**Deoxyribonuclease (dnase1l4.1), Danio rerio**

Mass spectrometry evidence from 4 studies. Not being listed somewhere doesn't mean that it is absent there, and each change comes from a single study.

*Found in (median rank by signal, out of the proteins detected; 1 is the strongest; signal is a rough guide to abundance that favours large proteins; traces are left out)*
* larva  #1500 of 6000 (1 study)
* embryo  #2700 of 7700 (1 study)
* sperm  #2800 of 4700 (1 study)
* atrium  #3500 of 5300 (1 study)